**Pseudomonas aeruginosa dnaQ, DNA polymerase III subunit epsilon**

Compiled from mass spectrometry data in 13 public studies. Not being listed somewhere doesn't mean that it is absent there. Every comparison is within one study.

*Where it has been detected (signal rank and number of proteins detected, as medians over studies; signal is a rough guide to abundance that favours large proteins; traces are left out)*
  cultured cells (Pseudomonas aeruginosa with Pseudomonas phage phiKZ): rank 1300 of 3000 (2 studies, 780 to 1800)
  cultured cells: rank 1300 of 2900 (10 studies, middle half 1100 to 1800)
  intracellular in epithelial cells (Pseudomonas aeruginosa with Homo sapiens): rank 2000 of 4200 (1 study)

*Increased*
  nutrient-replete growth vs 48 h nitrogen starvation [Pseudomonas aeruginosa UCBPP-PA14 cells in MOPS minimal medium]: 27× (n=4)

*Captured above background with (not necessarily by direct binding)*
  DXPS-ABP 1 adduct pull-down vs biotin control [pull-downs from Pseudomonas aeruginosa PAO1 lysate with immobilized DXPS-ABP 1 adducts]: 2.5× (n=3, technical repeats)